== Ars2 – Serrate RNA effector molecule homolog in Aedes aegypti ==

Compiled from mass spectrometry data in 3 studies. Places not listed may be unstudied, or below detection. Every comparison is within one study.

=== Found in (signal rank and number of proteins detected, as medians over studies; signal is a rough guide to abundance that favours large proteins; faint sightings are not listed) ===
midgut	no. 910 of 2900 (1 study)
testis (Aedes aegypti with Wolbachia pipientis)	no. 870 of 2400 (1 study)
Aag-2 cells (Aedes aegypti with Chikungunya virus)	no. 870 of 1300 (1 study)
Aag-2 cells	no. 980 of 1400 (1 study)

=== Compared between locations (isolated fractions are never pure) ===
Aedes aegypti | early embryo vs testis | quantified only in testis (n=3)